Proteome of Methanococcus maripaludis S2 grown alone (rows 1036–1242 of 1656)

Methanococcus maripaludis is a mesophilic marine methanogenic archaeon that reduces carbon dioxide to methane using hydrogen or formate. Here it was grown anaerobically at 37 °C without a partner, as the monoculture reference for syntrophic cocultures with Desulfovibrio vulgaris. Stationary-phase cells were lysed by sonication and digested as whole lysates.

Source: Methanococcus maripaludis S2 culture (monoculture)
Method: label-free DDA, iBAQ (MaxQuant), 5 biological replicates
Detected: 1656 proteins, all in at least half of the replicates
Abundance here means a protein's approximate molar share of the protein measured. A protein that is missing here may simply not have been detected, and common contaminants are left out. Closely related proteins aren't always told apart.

| Rank | Gene | Description | Organism | Share (ppm) | Seen in |
| --- | --- | --- | --- | --- | --- |
| 1036 | MMP0935 | UPF0254 protein MMP0935 | Methanococcus maripaludis | 19 | 5/5 |
| 1037 | MMP1152 | Conserved hypothetical archaeal protein | Methanococcus maripaludis | 19 | 5/5 |
| 1038 | MMP1493 | S_layer_C domain-containing protein | Methanococcus maripaludis | 18 | 5/5 |
| 1039 | MMP0941 | Phosphoadenosine phosphosulfate sulfotransferase putative | Methanococcus maripaludis | 18 | 5/5 |
| 1040 | MMP0165 | ABC transporter, family 2 | Methanococcus maripaludis | 18 | 5/5 |
| 1041 | paaK-2 | Phenylacetate-coenzyme A ligase | Nitratidesulfovibrio vulgaris | 18 | 5/5 |
| 1042 | potA | Spermidine/putrescine import ATP-binding protein PotA | Nitratidesulfovibrio vulgaris | 18 | 5/5 |
| 1043 | MMP0038 | T2SSF domain-containing protein | Methanococcus maripaludis | 18 | 5/5 |
| 1044 | wcaG | GDP-L-fucose synthase | Nitratidesulfovibrio vulgaris | 18 | 3/5 |
| 1045 | epdB | Minor structural pilin EpdB | Methanococcus maripaludis | 18 | 5/5 |
| 1046 | msrA | Peptide methionine sulfoxide reductase MsrA | Nitratidesulfovibrio vulgaris | 18 | 5/5 |
| 1047 | ubiX | Flavin prenyltransferase UbiX | Methanococcus maripaludis | 18 | 5/5 |
| 1048 | MMP0203 | Thioredoxin | Methanococcus maripaludis | 18 | 5/5 |
| 1049 | MMP0911 | Related to iron-sulfur flavoprotein of Methanosarcina thermophila | Methanococcus maripaludis | 18 | 5/5 |
| 1050 | MMP0557 | UPF0146 protein MMP0557 | Methanococcus maripaludis | 18 | 5/5 |
| 1051 | MMP1605 | Pyruvate kinase | Methanococcus maripaludis | 18 | 5/5 |
| 1052 | MMP1600 | Ribosomal protein S6 modification enzyme (Glutaminyl transferase) related | Methanococcus maripaludis | 17 | 5/5 |
| 1053 | bioF | 8-amino-7-oxononanoate synthase | Methanococcus maripaludis | 17 | 5/5 |
| 1054 | fliG | Flagellar motor switch protein FliG | Nitratidesulfovibrio vulgaris | 17 | 4/5 |
| 1055 | MMP1291 | Glycoside hydrolase, family 57 | Methanococcus maripaludis | 17 | 5/5 |
| 1056 | MMP0078 | 4Fe-4S ferredoxin-type domain-containing protein | Methanococcus maripaludis | 17 | 5/5 |
| 1057 | acsA | Acetyl-CoA synthetase, AMP-forming | Methanococcus maripaludis | 17 | 5/5 |
| 1058 | ndk | Nucleoside diphosphate kinase | Methanococcus maripaludis | 17 | 5/5 |
| 1059 | rplE | Large ribosomal subunit protein uL5 | Nitratidesulfovibrio vulgaris | 17 | 5/5 |
| 1060 | DVU_3264 | Tartrate dehydratase alpha subunit, putative | Nitratidesulfovibrio vulgaris | 17 | 5/5 |
| 1061 | wecB | UDP-N-acetylglucosamine 2-epimerase | Methanococcus maripaludis | 17 | 5/5 |
| 1062 | asnB | Putative asparagine synthetase [glutamine-hydrolyzing] | Methanococcus maripaludis | 17 | 5/5 |
| 1063 | MMP1057 | Uncharacterized protein | Methanococcus maripaludis | 17 | 5/5 |
| 1064 | pyrH | Uridylate kinase | Nitratidesulfovibrio vulgaris | 17 | 5/5 |
| 1065 | DVU_3332 | Heavy metal translocating P-type ATPase | Nitratidesulfovibrio vulgaris | 17 | 5/5 |
| 1066 | MMP1353 | ATP_bind_3 domain-containing protein | Methanococcus maripaludis | 17 | 5/5 |
| 1067 | DVU_0653 | Sigma-54 dependent transcriptional regulator, putative/response regulator | Nitratidesulfovibrio vulgaris | 16 | 5/5 |
| 1068 | secE | Protein translocase subunit SecE | Methanococcus maripaludis | 16 | 5/5 |
| 1069 | MMP0685 | SAM (And some other nucleotide) binding motif:N-6 Adenine-specific DNA methylase | Methanococcus maripaludis | 16 | 5/5 |
| 1070 | DVU_2472 | Glyco_hydro_57 domain-containing protein | Nitratidesulfovibrio vulgaris | 16 | 5/5 |
| 1071 | tyrA | Prephenate dehydrogenase | Methanococcus maripaludis | 16 | 5/5 |
| 1072 | MMP0635 | ABC transporter:ATPase subunit | Methanococcus maripaludis | 16 | 5/5 |
| 1073 | dcrH | Methyl-accepting chemotaxis protein DcrH | Nitratidesulfovibrio vulgaris | 16 | 5/5 |
| 1074 | MMP1127 | RNA binding S1 | Methanococcus maripaludis | 16 | 5/5 |
| 1075 | MMP0613 | Alpha-acetolactate decarboxylase | Methanococcus maripaludis | 15 | 5/5 |
| 1076 | MMP1642 | ATP/GTP-binding site motif A (P-loop):Small GTP-binding protein domain | Methanococcus maripaludis | 15 | 5/5 |
| 1077 | DVU_2428 | Lipoprotein, putative | Nitratidesulfovibrio vulgaris | 15 | 3/5 |
| 1078 | MMP1065 | Conserved hypothetical archaeal protein | Methanococcus maripaludis | 15 | 5/5 |
| 1079 | MMP0912 | Tautomerase related protein | Methanococcus maripaludis | 15 | 5/5 |
| 1080 | recN | DNA repair protein RecN | Nitratidesulfovibrio vulgaris | 15 | 4/5 |
| 1081 | DVU_0401 | Uncharacterized protein | Nitratidesulfovibrio vulgaris | 15 | 5/5 |
| 1082 | MMP0398 | Pantoate kinase | Methanococcus maripaludis | 15 | 5/5 |
| 1083 | DVU_0971 | Molybdenum cofactor biosynthesis protein | Nitratidesulfovibrio vulgaris | 15 | 5/5 |
| 1084 | prmA | Ribosomal protein L11 methyltransferase | Nitratidesulfovibrio vulgaris | 15 | 5/5 |
| 1085 | putA | Bifunctional protein PutA | Nitratidesulfovibrio vulgaris | 15 | 5/5 |
| 1086 | DVU_2024 | AAA ATPase | Nitratidesulfovibrio vulgaris | 15 | 4/5 |
| 1087 | mptE | 6-hydroxymethyl-7,8-dihydropterin pyrophosphokinase | Methanococcus maripaludis | 15 | 5/5 |
| 1088 | DVU_2650 | Uncharacterized protein | Nitratidesulfovibrio vulgaris | 15 | 5/5 |
| 1089 | DVUA0008 | Nitrogenase molybdenum-iron cofactor biosynthesis protein NifN, putative | Nitratidesulfovibrio vulgaris | 15 | 5/5 |
| 1090 | engB | Probable GTP-binding protein EngB | Methanococcus maripaludis | 14 | 5/5 |
| 1091 | DVU_0551 | High-affinity branched-chain amino acid ABC transporter ATP-binding protein | Nitratidesulfovibrio vulgaris | 14 | 4/5 |
| 1092 | MMP0564 | Conserved hypothetical archaeal protein | Methanococcus maripaludis | 14 | 5/5 |
| 1093 | MMP0664 | Uncharacterized protein | Methanococcus maripaludis | 14 | 5/5 |
| 1094 | MMP0836 | 2-hydroxyglutaryl-CoA dehydratase (Component D) related protein | Methanococcus maripaludis | 14 | 5/5 |
| 1095 | MMP0134 | Uncharacterized protein | Methanococcus maripaludis | 14 | 5/5 |
| 1096 | MMP1638 | MoaA/nifB/pqqE family | Methanococcus maripaludis | 14 | 5/5 |
| 1097 | DVU_2399 | Hydrogenase, putative | Nitratidesulfovibrio vulgaris | 14 | 4/5 |
| 1098 | DVU_0722 | Response regulator | Nitratidesulfovibrio vulgaris | 14 | 3/5 |
| 1099 | DVU_1598 | DUF190 domain-containing protein | Nitratidesulfovibrio vulgaris | 14 | 3/5 |
| 1100 | DVU_0306 | Uncharacterized protein | Nitratidesulfovibrio vulgaris | 14 | 5/5 |
| 1101 | MMP0712 | Similar to amino acid ABC transporter substrate-binding protein | Methanococcus maripaludis | 14 | 5/5 |
| 1102 | DVU_1877 | Polysaccharide deacetylase family protein | Nitratidesulfovibrio vulgaris | 14 | 5/5 |
| 1103 | MMP1654 | Uncharacterized protein | Methanococcus maripaludis | 14 | 5/5 |
| 1104 | rdxA | Nitroreductase family | Methanococcus maripaludis | 14 | 5/5 |
| 1105 | MMP1209 | NurA domain-containing protein | Methanococcus maripaludis | 14 | 5/5 |
| 1106 | mfnA | Probable L-tyrosine/L-aspartate decarboxylase | Methanococcus maripaludis | 14 | 5/5 |
| 1107 | DVU_0658 | Heat shock protein, Hsp20 family | Nitratidesulfovibrio vulgaris | 14 | 3/5 |
| 1108 | carA | Carbamoyl phosphate synthase small chain | Nitratidesulfovibrio vulgaris | 14 | 3/5 |
| 1109 | MMP1703 | Conserved hypothetical archaeal protein | Methanococcus maripaludis | 13 | 5/5 |
| 1110 | MMP0451 | Nitro_FeMo-Co domain-containing protein | Methanococcus maripaludis | 13 | 5/5 |
| 1111 | pgi | Probable glucose-6-phosphate isomerase | Methanococcus maripaludis | 13 | 5/5 |
| 1112 | taw3 | tRNA(Phe) 7-((3-amino-3-carboxypropyl)-4-demethylwyosine(37)-N(4))-methyltransferase | Methanococcus maripaludis | 13 | 5/5 |
| 1113 | rpmE | Large ribosomal subunit protein bL31 | Nitratidesulfovibrio vulgaris | 13 | 5/5 |
| 1114 | iorA1 | Indolepyruvate oxidoreductase subunit IorA | Methanococcus maripaludis | 13 | 5/5 |
| 1115 | MMP1284 | DEAD/DEAH box helicase:Helicase, C-terminal | Methanococcus maripaludis | 13 | 5/5 |
| 1116 | MMP0375 | Uncharacterized protein | Methanococcus maripaludis | 13 | 5/5 |
| 1117 | pyrR | Bifunctional protein PyrR | Nitratidesulfovibrio vulgaris | 13 | 4/5 |
| 1118 | MMP0287 | CBS domain-containing protein | Methanococcus maripaludis | 13 | 5/5 |
| 1119 | frdA | Fumarate reductase/succinate dehydrogenase, flavoprotein subunit | Methanococcus maripaludis | 13 | 5/5 |
| 1120 | DVU_3190 | FG-GAP repeat protein | Nitratidesulfovibrio vulgaris | 13 | 5/5 |
| 1121 | DVU_1816 | SCO family protein | Nitratidesulfovibrio vulgaris | 13 | 5/5 |
| 1122 | MMP0563 | Conserved hypothetical archaeal protein | Methanococcus maripaludis | 13 | 5/5 |
| 1123 | MMP1143 | TPR repeat | Methanococcus maripaludis | 13 | 5/5 |
| 1124 | fucA | L-fuculose phosphate aldolase | Methanococcus maripaludis | 13 | 5/5 |
| 1125 | DVU_2884 | M18 family aminopeptidase | Nitratidesulfovibrio vulgaris | 13 | 5/5 |
| 1126 | MMP1123 | Radical SAM core domain-containing protein | Methanococcus maripaludis | 13 | 5/5 |
| 1127 | rnp1 | Ribonuclease P protein component 1 | Methanococcus maripaludis | 13 | 5/5 |
| 1128 | MMP0188 | 2-(3-amino-3-carboxypropyl)histidine synthase | Methanococcus maripaludis | 13 | 5/5 |
| 1129 | MMP0304 | N-glycosylase/DNA lyase | Methanococcus maripaludis | 13 | 5/5 |
| 1130 | egsA | Glycerol-1-phosphate dehydrogenase [NAD(P)+] | Methanococcus maripaludis | 13 | 5/5 |
| 1131 | MMP1274 | Acetyl-CoA synthetase, AMP-forming-related | Methanococcus maripaludis | 13 | 5/5 |
| 1132 | DVU_1614 | Iron-sulfur cluster-binding protein | Nitratidesulfovibrio vulgaris | 13 | 5/5 |
| 1133 | MMP0754 | Shedu protein SduA C-terminal domain-containing protein | Methanococcus maripaludis | 12 | 5/5 |
| 1134 | bioB | Biotin synthetase | Methanococcus maripaludis | 12 | 5/5 |
| 1135 | MMP0377 | Isoleucyl-tRNA synthetase related | Methanococcus maripaludis | 12 | 5/5 |
| 1136 | MMP0885 | TPR repeat:ATP/GTP-binding site motif A (P-loop) | Methanococcus maripaludis | 12 | 5/5 |
| 1137 | DVU_1243 | Toluene tolerance family protein | Nitratidesulfovibrio vulgaris | 12 | 4/5 |
| 1138 | MMP0054 | Release factor glutamine methyltransferase | Methanococcus maripaludis | 12 | 5/5 |
| 1139 | DVU_1937 | Phosphonate ABC transporter, periplasmic phosphonate-binding protein, putative | Nitratidesulfovibrio vulgaris | 12 | 5/5 |
| 1140 | MMP1332 | NAD binding site:FAD-dependent pyridine nucleotide-disulphide oxidoreductase | Methanococcus maripaludis | 12 | 5/5 |
| 1141 | DVU_0159 | Thioesterase family protein | Nitratidesulfovibrio vulgaris | 12 | 4/5 |
| 1142 | DVU_2225 | Acetyl-coenzyme A carboxylase carboxyl transferase subunits beta/alpha | Nitratidesulfovibrio vulgaris | 12 | 5/5 |
| 1143 | rnp4 | Ribonuclease P protein component 4 | Methanococcus maripaludis | 12 | 5/5 |
| 1144 | MscMJ | Mechanosensitive (MS) ion channel | Methanococcus maripaludis | 12 | 5/5 |
| 1145 | DVU_0464 | Prephenate dehydrogenase | Nitratidesulfovibrio vulgaris | 12 | 5/5 |
| 1146 | plsY | Glycerol-3-phosphate acyltransferase | Nitratidesulfovibrio vulgaris | 12 | 5/5 |
| 1147 | MMP0692 | Cell wall-binding protein | Methanococcus maripaludis | 12 | 5/5 |
| 1148 | lytS | Histidine kinase | Nitratidesulfovibrio vulgaris | 12 | 5/5 |
| 1149 | mobA | Probable molybdenum cofactor guanylyltransferase | Methanococcus maripaludis | 12 | 5/5 |
| 1150 | MMP0435 | RLAN domain-containing protein | Methanococcus maripaludis | 11 | 5/5 |
| 1151 | flaJ | Flagella accessory protein J | Methanococcus maripaludis | 11 | 5/5 |
| 1152 | DVU_1017 | ABC transporter, ATP-binding protein/permease protein | Nitratidesulfovibrio vulgaris | 11 | 5/5 |
| 1153 | MMP1639 | Acyl-CoA dehydrogenase | Methanococcus maripaludis | 11 | 5/5 |
| 1154 | MMP0028 | Cobyric acid synthase related protein | Methanococcus maripaludis | 11 | 5/5 |
| 1155 | DVU_2354 | Glycosyl transferase, group 2 family protein | Nitratidesulfovibrio vulgaris | 11 | 5/5 |
| 1156 | DVU_3066 | DNA-binding protein | Nitratidesulfovibrio vulgaris | 11 | 3/5 |
| 1157 | pyrC | Dihydroorotase | Methanococcus maripaludis | 11 | 5/5 |
| 1158 | MMP0378 | Atrazine chlorohydrolase related protein | Methanococcus maripaludis | 11 | 5/5 |
| 1159 | MMP1309 | Conserved hypothetical archaeal protein | Methanococcus maripaludis | 11 | 5/5 |
| 1160 | MMP0455 | Probable amino-acid ABC transporter | Methanococcus maripaludis | 11 | 5/5 |
| 1161 | DVU_1851 | Peptidase, M23/M37 family | Nitratidesulfovibrio vulgaris | 11 | 5/5 |
| 1162 | Q726C6 | flagellar basal body-associated protein, putative | Nitratidesulfovibrio vulgaris | 11 | 5/5 |
| 1163 | MMP0476 | Addiction module RelE/StbE family toxin | Methanococcus maripaludis | 11 | 5/5 |
| 1164 | MMP1710 | Conserved hypothetical archeal protein | Methanococcus maripaludis | 11 | 5/5 |
| 1165 | DVU_0013 | Histidine kinase | Nitratidesulfovibrio vulgaris | 11 | 5/5 |
| 1166 | MMP0759 | Putative lmo0304 | Methanococcus maripaludis | 11 | 5/5 |
| 1167 | DVU_2896 | TPR domain protein | Nitratidesulfovibrio vulgaris | 11 | 5/5 |
| 1168 | DVU_1356 | HD domain protein | Nitratidesulfovibrio vulgaris | 11 | 5/5 |
| 1169 | hisF | Imidazole glycerol phosphate synthase subunit HisF | Nitratidesulfovibrio vulgaris | 10 | 3/5 |
| 1170 | MMP0764 | Uncharacterized protein | Methanococcus maripaludis | 10 | 5/5 |
| 1171 | DVU_0655 | PHP domain protein | Nitratidesulfovibrio vulgaris | 10 | 5/5 |
| 1172 | MMP0950 | Uncharacterized protein | Methanococcus maripaludis | 10 | 5/5 |
| 1173 | MMP0173 | Mur_ligase_M domain-containing protein | Methanococcus maripaludis | 10 | 5/5 |
| 1174 | iorB1 | Indolepyruvate oxidoreductase subunit beta 1 | Methanococcus maripaludis | 10 | 5/5 |
| 1175 | DVU_3055 | Ribonuclease, Rne/Rng family | Nitratidesulfovibrio vulgaris | 10 | 5/5 |
| 1176 | MMP1199 | Phosphate transport system regulatory protein-related | Methanococcus maripaludis | 10 | 5/5 |
| 1177 | nfo | Endonuclease IV | Methanococcus maripaludis | 10 | 5/5 |
| 1178 | DVU_2947 | Anaerobic ribonucleoside-triphosphate reductase, putative | Nitratidesulfovibrio vulgaris | 10 | 5/5 |
| 1179 | MMP0438 | Epoxyqueuosine reductase QueG | Methanococcus maripaludis | 10 | 5/5 |
| 1180 | radB | DNA repair and recombination protein RadB | Methanococcus maripaludis | 10 | 5/5 |
| 1181 | tatB | Sec-independent protein translocase protein TatB | Nitratidesulfovibrio vulgaris | 10 | 5/5 |
| 1182 | DVU_0512 | Flagellar basal-body rod protein FlgF | Nitratidesulfovibrio vulgaris | 10 | 4/5 |
| 1183 | MMP1102 | Phospholipase D/Transphosphatidylase | Methanococcus maripaludis | 10 | 5/5 |
| 1184 | DVU_0967 | Amino acid ABC transporter, permease protein, His/Glu/Gln/Arg/opine family | Nitratidesulfovibrio vulgaris | 10 | 5/5 |
| 1185 | ribE | Riboflavin synthase, alpha subunit | Nitratidesulfovibrio vulgaris | 9.9 | 3/5 |
| 1186 | DVU_2607 | Uncharacterized protein | Nitratidesulfovibrio vulgaris | 9.8 | 5/5 |
| 1187 | DVU_1834 | Pyruvate carboxylase | Nitratidesulfovibrio vulgaris | 9.8 | 5/5 |
| 1188 | MMP1343 | Lactamase_B domain-containing protein | Methanococcus maripaludis | 9.8 | 5/5 |
| 1189 | MMP1342 | PINc domain-containing protein | Methanococcus maripaludis | 9.8 | 5/5 |
| 1190 | DVU_3065 | AMP-binding enzyme family protein | Nitratidesulfovibrio vulgaris | 9.7 | 5/5 |
| 1191 | DVU_0061 | Efflux pump membrane transporter | Nitratidesulfovibrio vulgaris | 9.7 | 5/5 |
| 1192 | MMP0976 | Thymidylate synthase | Methanococcus maripaludis | 9.7 | 5/5 |
| 1193 | DVU_0436 | Transcriptional regulator, TetR family | Nitratidesulfovibrio vulgaris | 9.7 | 3/5 |
| 1194 | MMP1386 | Hydrophobic protein (TIGR00341 family) | Methanococcus maripaludis | 9.7 | 5/5 |
| 1195 | cbiKp | Sirohydrochlorin cobaltochelatase CbiKP | Nitratidesulfovibrio vulgaris | 9.6 | 5/5 |
| 1196 | DVU_2460 | Uncharacterized protein | Nitratidesulfovibrio vulgaris | 9.6 | 5/5 |
| 1197 | DVU_1836 | tRNA nucleotidyltransferase, putative | Nitratidesulfovibrio vulgaris | 9.4 | 3/5 |
| 1198 | pgk | Phosphoglycerate kinase | Nitratidesulfovibrio vulgaris | 9.4 | 5/5 |
| 1199 | hemA | Glutamyl-tRNA reductase | Methanococcus maripaludis | 9.4 | 5/5 |
| 1200 | MMP1619 | Molybdenum cofactor biosynthesis protein:MoeA N-terminal region, domain I and II:MoeA C-terminal, domain IV | Methanococcus maripaludis | 9.4 | 5/5 |
| 1201 | DVU_1008 | DUF2939 domain-containing protein | Nitratidesulfovibrio vulgaris | 9.4 | 5/5 |
| 1202 | MMP1610 | Uncharacterized protein | Methanococcus maripaludis | 9.4 | 5/5 |
| 1203 | MMP1542 | Translin related protein | Methanococcus maripaludis | 9.4 | 5/5 |
| 1204 | MMP0634 | ABC transport system permease protein | Methanococcus maripaludis | 9.3 | 5/5 |
| 1205 | xerD-like | Phage integrase | Methanococcus maripaludis | 9.2 | 5/5 |
| 1206 | hydA | Periplasmic [Fe] hydrogenase large subunit | Nitratidesulfovibrio vulgaris | 9.1 | 5/5 |
| 1207 | MMP1084 | Asparagine synthase | Methanococcus maripaludis | 9.1 | 5/5 |
| 1208 | purU | Formyltetrahydrofolate deformylase | Nitratidesulfovibrio vulgaris | 9 | 4/5 |
| 1209 | MMP1228 | Uncharacterized protein | Methanococcus maripaludis | 8.9 | 5/5 |
| 1210 | DVU_0328 | Glycosyl transferase, group 1 family protein | Nitratidesulfovibrio vulgaris | 8.8 | 5/5 |
| 1211 | MMP0150 | 16S rRNA aminocarboxypropyltransferase | Methanococcus maripaludis | 8.8 | 5/5 |
| 1212 | DVU_1202 | Cytidine/deoxycytidylate deaminase family protein | Nitratidesulfovibrio vulgaris | 8.8 | 4/5 |
| 1213 | DVU_1914 | (R)-citramalate synthase | Nitratidesulfovibrio vulgaris | 8.8 | 5/5 |
| 1214 | DVU_0387 | Amino acid ABC transporter, permease protein, His/Glu/Gln/Arg/opine family | Nitratidesulfovibrio vulgaris | 8.8 | 4/5 |
| 1215 | epdC | Minor structural pilin EpdC | Methanococcus maripaludis | 8.7 | 4/5 |
| 1216 | DVU_0589 | Molybdopterin-guanine dinucleotide biosynthesis protein B, putative | Nitratidesulfovibrio vulgaris | 8.7 | 4/5 |
| 1217 | MMP0269 | Nickel insertion protein | Methanococcus maripaludis | 8.7 | 5/5 |
| 1218 | MMP0143 | DUF2117 domain-containing protein | Methanococcus maripaludis | 8.6 | 5/5 |
| 1219 | agcS | Sodium/alanine symporter AgcS | Methanococcus maripaludis | 8.6 | 5/5 |
| 1220 | MMP1178 | Iron transport Periplasmic binding protein | Methanococcus maripaludis | 8.5 | 5/5 |
| 1221 | flgD | Basal-body rod modification protein FlgD | Nitratidesulfovibrio vulgaris | 8.5 | 3/5 |
| 1222 | mtaD | 5-methylthioadenosine/S-adenosylhomocysteine deaminase | Nitratidesulfovibrio vulgaris | 8.5 | 4/5 |
| 1223 | flgM | Anti-sigma-28 factor | Nitratidesulfovibrio vulgaris | 8.5 | 4/5 |
| 1224 | MMP0174 | HD phosphohydrolase family member | Methanococcus maripaludis | 8.4 | 5/5 |
| 1225 | MMP0742 | Fido domain-containing protein | Methanococcus maripaludis | 8.4 | 5/5 |
| 1226 | MMP1024 | MCM family related protein | Methanococcus maripaludis | 8.3 | 5/5 |
| 1227 | DVU_1876 | DnaJ protein, putative | Nitratidesulfovibrio vulgaris | 8.2 | 5/5 |
| 1228 | cyf | Cytochrome c-553 | Nitratidesulfovibrio vulgaris | 8.2 | 3/5 |
| 1229 | pyrB | Aspartate carbamoyltransferase catalytic subunit | Nitratidesulfovibrio vulgaris | 8.2 | 3/5 |
| 1230 | uvrB | UvrABC system protein B | Methanococcus maripaludis | 8.2 | 5/5 |
| 1231 | MMP0638 | Inhibitor_I42 domain-containing protein | Methanococcus maripaludis | 8.1 | 5/5 |
| 1232 | fmdC | Formylmethanofuran dehydrogenase | Methanococcus maripaludis | 8.1 | 5/5 |
| 1233 | MMP0753 | Uncharacterized protein | Methanococcus maripaludis | 8 | 5/5 |
| 1234 | smpB | SsrA-binding protein | Nitratidesulfovibrio vulgaris | 8 | 3/5 |
| 1235 | cbiG | Cobalamin (Vitamin B12) biosynthesis CbiG protein | Methanococcus maripaludis | 7.9 | 5/5 |
| 1236 | aspS | Aspartate--tRNA(Asp/Asn) ligase | Nitratidesulfovibrio vulgaris | 7.8 | 5/5 |
| 1237 | thiH | ThiH protein | Nitratidesulfovibrio vulgaris | 7.7 | 5/5 |
| 1238 | DVU_0341 | 3-deoxy-D-manno-octulosonate cytidylyltransferase | Nitratidesulfovibrio vulgaris | 7.7 | 3/5 |
| 1239 | ubiE | Ubiquinone/menaquinone biosynthesis C-methyltransferase UbiE | Nitratidesulfovibrio vulgaris | 7.5 | 5/5 |
| 1240 | DVU_3214 | Phosphoenolpyruvate synthase | Nitratidesulfovibrio vulgaris | 7.5 | 5/5 |
| 1241 | DVU_1427 | Response regulator | Nitratidesulfovibrio vulgaris | 7.4 | 5/5 |
| 1242 | DVU_0166 | Oligopeptide/dipeptide ABC transporter, ATP-binding protein | Nitratidesulfovibrio vulgaris | 7.4 | 4/5 |